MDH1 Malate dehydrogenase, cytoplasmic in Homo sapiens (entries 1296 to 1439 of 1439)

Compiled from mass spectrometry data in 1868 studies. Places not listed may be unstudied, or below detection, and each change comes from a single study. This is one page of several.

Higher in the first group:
- 100 nM crenolanib vs DMSO control [extracellular vesicles secreted by human MOLM-14 acute myeloid leukemia cells]: 1.3× (n=3)
- interferon gamma (M1 polarisation) vs M-CSF-only control [surface proteins of human monocyte-derived macrophages differentiated in culture from CD14+ blood monocytes]: 1.5× (n=2)
- interleukin-4 (M2a polarisation) vs M-CSF-only control [surface proteins of human monocyte-derived macrophages differentiated in culture from CD14+ blood monocytes]: 2.7× (n=2)
- day 10 vs day 1 of differentiation, with IGF1 [primary human myotubes differentiated in culture from skeletal muscle myoblasts in serum-free medium]: 1.7× (n=4)
- JWJ-01-306 (5 days) vs DMSO [human pancreatic ductal adenocarcinoma cells]: 1.7× (n=3)
- sotorasib plus JWJ-01-306 vs sotorasib alone (5 days) [human pancreatic ductal adenocarcinoma cells]: 1.7× (n=3)
- STAU1 knockdown vs control [human RD embryonal rhabdomyosarcoma cells]: 1.7× (n=3)
- erythrocytes vs circulating reticulocytes [human erythrocytes isolated from peripheral blood vs human circulating reticulocytes isolated from peripheral blood]: 1.7× (n=4)
- primary ciliary dyskinesia vs cystic fibrosis before therapy [sputum of adults and adolescents]: 1.6× (n=29)
- postoperative leakage vs no leakage, day 1 after surgery [postoperative abdominal drain fluid from patients after pancreatic surgery]: 1.6× (n=14)
- Sjögren's syndrome dry eye vs healthy subjects [tear fluid collected on Schirmer strips from human adults]: 1.5× (n=6)
- early-onset Alzheimer's disease vs age-matched cognitively unimpaired younger controls [post-mortem middle temporal lobe grey matter from human donors]: 1.6× (n=11)
- CKD stage 3 vs healthy controls [urine of adult people]: 2.3× (n=6)
- CKD stage 5 vs healthy controls [urine of adult people]: 4× (n=6)
- CKD stage 5 vs CKD stage 1 [urine of adult people]: 2.5× (n=9)
- reconditioning with whole blood vs decellularized [tissue-engineered human veins]: 5.6× (n=15)

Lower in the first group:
- dBET6-resistant vs parental [human A1847 ovarian cancer cells]: 2.4× (n=4)
- thalidomide-degrader-resistant vs parental [human A1847 ovarian cancer cells]: 2× (n=4)
- EBV infection (2 days) vs uninfected [primary B cells isolated from human peripheral blood and cultured]: 1.4× (n=3)
- EBV infection (4 days) vs uninfected [primary B cells isolated from human peripheral blood and cultured]: 2.1× (n=3)
- EBV infection (7 days) vs uninfected [primary B cells isolated from human peripheral blood and cultured]: 2.1× (n=3)
- EBV infection (14 days) vs uninfected [primary B cells isolated from human peripheral blood and cultured]: 1.9× (n=3)
- EBV infection (28 days) vs uninfected [primary B cells isolated from human peripheral blood and cultured]: 1.9× (n=3)
- ARDS vs healthy control [sorted CD14++CD16- classical blood monocytes of adults]: 3.3× (n=4)
- bone marrow (immature) reticulocytes vs circulating reticulocytes [human bone marrow reticulocytes vs human circulating reticulocytes isolated from peripheral blood]: 2× (n=4)
- triple-negative breast tumor vs matched adjacent non-tumor tissue [surgically resected breast tissue from patients with triple-negative breast cancer]: 1.6× (n=9)
- BT-549 triple-negative breast cancer cells vs non-tumorigenic MCF-10A cells [human BT-549 breast cancer cells vs human MCF-10A breast epithelial cells]: 1.8× (n=9)
- development group (neonates and infants) vs children and adults [brain microvessels isolated from post-mortem human cortex]: 4× (n=10)
- colorectal adenocarcinoma vs matched benign colonic mucosa [colorectal adenocarcinoma tissue of colorectal cancer patients vs colonic mucosa of colorectal cancer patients]: 1.5× (n=15)
- toxic epidermal necrolysis vs healthy skin [pan-cytokeratin-positive keratinocytes laser-microdissected from FFPE skin biopsies of people]: 2× (n=5)
- ADAM12S overexpression vs ZsGreen control [human H1688 small cell lung cancer cells stably expressing ZsGreen]: 2× (n=3)
- cPDS vs untreated [human HEK293T cells]: 1.6× (n=5)
- MG132 (from 2 h after infection) vs no MG132, in vaccinia virus infection at 12 h [human HFFF-TERT fibroblasts]: 1.5× (n=3)
- 50 µM mitragynine (24 h) vs DMSO vehicle [human HT-29 colorectal adenocarcinoma cells]: 1.6× (n=5)
- day 10 vs day 0 of neuronal differentiation [H9 human embryonic stem cells differentiating into induced neurons by NGN2 induction]: 1.3× (n=2)
- IFNγ plus LPS vs IL-4 (48 h) [macrophages differentiated from human induced pluripotent stem cells]: 1.8× (n=3)
- day 5 vs day 0 of doxycycline-induced NGN3 differentiation [human NGN3-inducible iPSC-derived neurons (NGN3m line) differentiated in culture]: 2.3× (n=3)
- day 5 vs day 3 of doxycycline-induced NGN3 differentiation [human NGN3-inducible iPSC-derived neurons (NGN3m line) differentiated in culture]: 2.2× (n=3)
- HSV-1 (MOI 1, 5 days) vs mock infection [human iPSC-derived (KOLF2.1J) neurons differentiated for 21 days]: 1.6× (n=3)
- day 4 of differentiation vs day 0 iPSCs [human Ff-I01 iPSCs differentiated into hepatocyte-like cells in 2D culture]: 1.5× (n=2)
- day 7 of differentiation vs day 0 iPSCs [human Ff-I01 iPSCs differentiated into hepatocyte-like cells in 2D culture]: 3.6× (n=3)
- day 9 of differentiation vs day 0 iPSCs [human Ff-I01 iPSCs differentiated into hepatocyte-like cells in 2D culture]: 2.2× (n=3)
- day 11 of differentiation vs day 0 iPSCs [human Ff-I01 iPSCs differentiated into hepatocyte-like cells in 2D culture]: 2.1× (n=3); this study has 3 more such comparisons
- chronic BRAF-inhibitor resistant vs parental, both DMSO-treated [human K029A melanoma cells]: 2.3× (n=3)
- imatinib-resistant ImR vs parental K562, both drug-free [human K562 chronic myeloid leukemia cells and their imatinib-resistant derivative ImR]: 1.5× (n=4)
- polyomavirus BK nephropathy vs stable graft function control [formalin-fixed paraffin-embedded kidney transplant biopsies from patients]: 2.1× (n=5, technical repeats)
- hepatocellular carcinoma tumor vs adjacent non-tumorous liver [immune cell-depleted cell pellets (tumor, hepatocyte and stromal cells) from liver tissue of patients with hepatocellular carcinoma]: 1.7× (n=29)
- LNCaP prostate cancer cells vs benign RWPE-1 cells, both in MEM [human LNCaP prostate cancer cells vs human RWPE-1 benign prostate epithelial cells]: 1.7× (n=3)
- formalin-fixed paraffin-embedded vs fresh frozen preservation [WHO grade I meningioma tumour tissue from patients]: 1.5× (n=8)
- prostate cancer (all five grades pooled) vs benign prostatic hyperplasia [prostate tissue from men after radical prostatectomy]: 2.3× (n=5)
- keloid scar vs adjacent normal skin [normal skin tissue adjacent to keloid scars from patients]: 1.9× (n=6)
- 7 days after wounding vs 1 day after wounding [full-thickness skin biopsies from leg wounds of healthy older adults]: 1.3× (n=14)
- 8 days vs 0 min of differentiation [human pluripotent stem cells differentiating into cerebral organoids]: 1.4× (n=4)
- SW620 vs SW480 cells [human SW620 colorectal adenocarcinoma cells vs human SW480 colorectal adenocarcinoma cells]: 1.4× (n=3)
- squamous cell carcinoma vs basal cell carcinoma [tumour interstitial fluid from human skin tumour biopsies]: 1.6× (n=7)
- TNF plus Smac mimetic plus IDN-6556 (7 h) vs untreated [culture supernatant of human U937 cells]: 2× (n=4)

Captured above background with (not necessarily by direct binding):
- HA-SARS-CoV-2 ORF3 pull-down vs control pull-down [anti-HA pull-downs from human A549 cells expressing HA-tagged viral proteins]: 4.9× (n=4)
- biotin-labelled surface pull-down vs no-biotin control [surface-biotinylated proteins from immortalized human astrocyte cell line]: quantified only in Astro biotin (n=3)
- TCL1A antibody pull-down vs IgG isotype control [immunoprecipitates from human chronic lymphocytic leukemia cells vs immunoprecipitates from human B-cell lysates]: 2.6× (n=3)
- UXT BioID vs EGFP BioID, starvation [streptavidin pull-downs of BioID-labelled proteins from human Flp-In T-REx 293 cells]: 2× (n=3)
- HUWE1 pull-down vs IgG control, parental cells [immunoprecipitates from parental human HCT116 cells]: quantified only in Parental HUWE1 IP (n=3)
- HUWE1 pull-down vs IgG control, HUWE1-WT cells [immunoprecipitates from human HCT116 cells with the wild-type HUWE1 cysteine re-introduced at the endogenous locus]: quantified only in WT HUWE1 IP (n=3)
- PP1alpha pull-down vs GFP alone [Strep-Tactin pull-downs from human HEK293 Flp-In T-REx cells stably expressing Strep-HA tagged bait proteins]: 4.2× (n=3)
- One-STrEP-LGP2 pull-down vs One-STrEP-Cherry pull-down [Strep-tag pull-downs from human HEK293 cells]: quantified only in LGP2 bait (n=3)
- 10 µM P4:30 probe vs DMSO without probe [streptavidin pull-downs of probe-labeled proteins from HEK293 cell lysate]: 3.6× (n=4, technical repeats)
- chromatosome (unmodified H1.2) pull-down vs empty beads [streptavidin-bead pull-downs from human HEK293T cell lysate]: quantified only in chromatosome unmodified (n=3)
- surface biotinylation pull-down vs non-biotinylated control [KMT2A-rearranged B-cell precursor acute lymphoblastic leukemia patient-derived xenograft cells isolated from spleens of NSG mice]: quantified only in Biotinylated (n=11)
- YFP-PML pull-down vs wild-type control pull-down, both untreated [anti-GFP nanobody pull-downs from nuclear extracts of human U2OS cells]: 3.6× (n=4)
- YFP-PML pull-down vs wild-type control pull-down, both treated with 1 uM arsenic for 2 h [anti-GFP nanobody pull-downs from nuclear extracts of human U2OS cells]: 3.6× (n=4)
- surface-biotinylated capture vs control capture, hypoxia [streptavidin pull-downs from human U87MG glioma cells]: quantified only in Surface hypoxia (n=3)

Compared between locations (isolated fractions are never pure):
- late vs early endosomes, infected without amphotericin B [Homo sapiens A549 cells]: 1.6× higher (n=3)
- primary adipocytes vs stromal vascular fraction [Homo sapiens]: 5.9× higher (n=7)
- anion exchange late peak vs protein extract [guanidine-HCl extracts of thoracic aortic aneurysm tissue from patients]: 2.2× lower (n=3)
- anion exchange early peak vs protein extract [guanidine-HCl extracts of thoracic aortic aneurysm tissue from patients]: 2.2× lower (n=3)
- heparin cation exchange peak vs protein extract [guanidine-HCl extracts of thoracic aortic aneurysm tissue from patients]: 2.3× higher (n=4)
- density fraction 4 (endo-lysosomal-enriched EVs) vs fraction 1 (plasma membrane-enriched EVs) [extracellular vesicles isolated by density gradient from postmortem brain tissue of individuals with Alzheimer's disease]: 2.2× lower (n=8)
- density fraction 7 (mitochondria-enriched EVs) vs fraction 4 (endo-lysosomal-enriched EVs) [extracellular vesicles isolated by density gradient from postmortem brain tissue of individuals with Alzheimer's disease]: 1.6× lower (n=8)
- density fraction 8 vs fraction 1 [extracellular vesicles isolated by density gradient from postmortem brain tissue of individuals with Alzheimer's disease]: 1.8× lower (n=5)
- milk fat globule membrane fraction vs intact milk fat globules [washed milk fat globules from human breast milk]: 2× lower (n=12)
- P1 subpopulation vs unfractionated bulk sEVs [Homo sapiens cardiac progenitor cells extracellular vesicles]: 2.8× higher (n=4)
- P3 subpopulation vs unfractionated bulk sEVs [Homo sapiens cardiac progenitor cells extracellular vesicles]: 2.9× higher (n=4)
- nucleus vs cytosol, resting cells [Homo sapiens CD4+ T cells]: 5× lower (n=3)
- membrane/organelle fraction vs cytosol, resting cells [Homo sapiens CD4+ T cells]: 3.5× lower (n=3)
- isolated cerebral vessels vs bulk cortical tissue [cortical brain tissue of healthy adult humans]: 11× lower (n=4)
- cortical plate vs ventricular zone [microdissected layers of human developing neocortex]: 2× higher (n=4, technical repeats)
- nucleus vs cytoplasm in mock-infected cells [Homo sapiens cultured cells]: 11× lower (n=4)
- dermal interstitial fluid vs blood plasma [Homo sapiens]: 4.6× higher (n=5)
- exomeres vs extracellular vesicle pellet, 2D culture [conditioned medium of human DiFi colorectal cancer cells]: 15× higher (n=3)
- supermeres vs extracellular vesicle pellet, 2D culture [conditioned medium of human DiFi colorectal cancer cells]: 32× higher (n=3)
- supermeres vs extracellular vesicle pellet, 3D culture [conditioned medium of human DiFi colorectal cancer cells]: 3.6× higher (n=3)
- fibroblasts vs embryonic stem cells [Homo sapiens]: 3.1× lower (n=3)
- fibroblastic foci vs IPF alveoli [laser-capture microdissected formalin-fixed lung tissue from humans]: 1.9× higher (n=12)
- nuclear vs cytoplasmic fraction, mock-infected [Homo sapiens foreskin fibroblasts]: 14× lower (n=3)
- nuclear fraction vs cytoplasmic fraction [Homo sapiens HEK293F cells]: 18× lower (n=4)
- microsomes vs cell lysate [human HEK293T cells expressing cleavable epitope-tagged REEP5]: 1.4× lower (n=3)
- hepatic stellate cells vs hepatocytes [Homo sapiens]: 3.3× lower (n=3)
- HepG2 cells vs PH5CH hepatocytes [Homo sapiens]: 2× higher (n=3)
- HLE cells vs PH5CH hepatocytes [Homo sapiens]: 1.5× higher (n=3)
- HT-29 cells vs iPSCs [Homo sapiens]: 1.6× lower (n=3)
- HUVECs vs iPSCs [Homo sapiens]: 1.7× lower (n=3)
- neurites vs somata, wild-type ZNF804A [Homo sapiens iPSC-derived cortical neurons]: 1.5× higher (n=5)
- liver sinusoidal endothelial cells vs hepatocytes [Homo sapiens]: 4.2× lower (n=3)
- MoVes vs small EVs [extracellular vesicles from human MDA-MB-231 breast cancer cells]: 3.4× higher (n=3)
- nucleus vs whole cell input [human neural stem cells]: 3.3× lower (n=4)
- nucleus vs cytosol [human neural stem cells]: 3.9× lower (n=4)
- hSYN1::dTomato+ neurons vs SOX2::EGFP+ progenitors at day 40 [Homo sapiens]: 1.4× higher (n=3)
- hSYN1::dTomato+ neurons vs SOX2::EGFP+ progenitors at day 60 [Homo sapiens]: 1.3× higher (n=3)
- stroma vs tumor epithelium [Homo sapiens]: 1.5× higher (n=15)
- PC3 vs 22RV1 cells, both vehicle controls in full medium [Homo sapiens]: 1.9× higher (n=2)
- large EVs vs small EVs, both from non-demented controls [Homo sapiens prefrontal cortex]: 3.6× higher (n=3, technical repeats)
- red blood cells vs dermal interstitial fluid [Homo sapiens]: 5× higher (n=5)
- RKO cells vs iPSCs [Homo sapiens]: 1.7× lower (n=3)
- SCC-25 cells vs HSC-6 cells [Homo sapiens]: 2.1× lower (n=3)
- type II vs type I fibers, before training [Homo sapiens skeletal muscle]: 1.7× lower (n=12)
- fast-twitch vs slow-twitch fibers, before training [Homo sapiens skeletal muscle fibers]: 1.9× lower (n=5)
- spinal cord vs cerebral cortex [formalin-fixed paraffin-embedded mid-gestation human fetal brain tissue (14-16 gestational weeks)]: 1.5× higher (n=6)
- subacromial bursa vs supraspinatus tendon [Homo sapiens]: 1.6× higher (n=7)
- small extracellular vesicles vs cell lysate [human SW480 colorectal cancer cells]: 1.8× higher (n=3)
- large extracellular vesicles vs cell lysate [human SW480 colorectal cancer cells]: 2.1× higher (n=3)
- extruded nanovesicles vs whole cell lysate [Homo sapiens trophectoderm stem cells]: 5.6× lower (n=5)
- extracellular vesicles vs whole cell lysate [Homo sapiens trophectoderm stem cells]: 1.9× higher (n=6)
- type 2 vs type 1 fibres, before training [Homo sapiens]: 2.1× lower (n=4)
- whole adipose tissue vs stromal vascular fraction [Homo sapiens]: 3.9× higher (n=7)
- purified myelin vs white matter homogenate [Homo sapiens white matter]: 8× lower (n=2)

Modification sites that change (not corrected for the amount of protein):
- K118 acetylation (P40925): HDAC3 knockout with catalytically inactive HDAC3 vs wild type [human HAP1 cells]: 1.3× lower (n=3)
- K142 ubiquitylation (GlyGly on lysine) (P40925): atrial fibrillation vs sinus rhythm [left atrial appendage tissue of patients undergoing cardiac valve surgery]: 2.3× higher (n=3)
- K205 ubiquitination (diGly remnant on lysine) (P40925): CCNF knockout vs wild type [human SH-SY5Y cells]: 2.2× lower (n=4)
- K214 ubiquitylation (GlyGly on lysine) (P40925): atrial fibrillation vs sinus rhythm [left atrial appendage tissue of patients undergoing cardiac valve surgery]: 2.8× higher (n=3)
- K236 acetylation (P40925): HDAC3 knockout with catalytically inactive HDAC3 vs wild type [human HAP1 cells]: 1.4× lower (n=3)
- K298 acetylation (P40925): HDAC3 knockout with catalytically inactive HDAC3 vs wild type [human HAP1 cells]: 1.7× lower (n=3)
- K312 acetylation (P40925): HDAC3 knockout with catalytically inactive HDAC3 vs wild type [human HAP1 cells]: 1.3× lower (n=3)
- S111 phosphorylation (P40925): advanced heart failure vs non-failing control [left ventricle myocardium of adult humans]: 1.7× lower (n=8)
- S188 phosphorylation (P40925): 10% serum (10 min) vs untreated [human BT-474 cells]: 67× higher (n=4)
- S189 phosphorylation (P40925): advanced heart failure vs non-failing control [left ventricle myocardium of adult humans]: 2.4× lower (n=8)
- S241 phosphorylation (P40925): vvDD-IL2 vaccinia virus infection vs mock [human PANC-1 pancreatic carcinoma cells]: 1.5× lower (n=4)
- S241 phosphorylation (P40925): USP7 inhibitor (2 h) vs untreated [human retinal pigment epithelial cells]: 1.4× higher (n=3)
- S241 phosphorylation (P40925): USP7 inhibitor (4 h) vs untreated [human retinal pigment epithelial cells]: 1.6× higher (n=2)
- S241 phosphorylation (P40925): 2 µM rosiglitazone vs solvent control [differentiated human SGBS adipocytes at day 12]: 3.2× higher (n=4)
- S333 phosphorylation (P40925): MRTX1257 (72 h) vs DMSO [human NCI-H358 lung cancer cells]: 1.6× lower (n=4)
- S333 phosphorylation (P40925): MRTX1257 (24 h) vs DMSO [human MIA PaCa-2 pancreatic cancer cells]: 3.3× higher (n=4)
- S333 phosphorylation (P40925): vvDD-IL2 vaccinia virus infection vs mock [human PANC-1 pancreatic carcinoma cells]: 1.4× higher (n=4)
- S333 phosphorylation (P40925): copanlisib plus subasumstat (24 h) vs vehicle control (24 h) [human pancreatic ductal adenocarcinoma cells]: 1.6× higher (n=3)
- S89 phosphorylation (P40925): 10% serum (10 min) vs untreated [human cardiac myocytes (HCM) in culture]: 4.5× lower (n=4)
- Y119 phosphorylation (P40925): advanced heart failure vs non-failing control [left ventricle myocardium of adult humans]: 2.5× lower (n=8)